elongation factor Ts, mitochondrial (XP_020947557.1), Sus scrofa

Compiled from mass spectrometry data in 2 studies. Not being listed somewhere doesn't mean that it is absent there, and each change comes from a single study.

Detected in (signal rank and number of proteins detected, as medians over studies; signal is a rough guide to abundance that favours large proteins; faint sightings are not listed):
- heart [rank 590 of 1300 (2 studies, 460 to 730)]
- skeletal muscle (thigh) [rank 1100 of 1700 (1 study)]
- skeletal muscle [rank 1100 of 1800 (2 studies, 940 to 1300)]
- skeletal muscle (upper arm) [rank 1100 of 1600 (1 study)]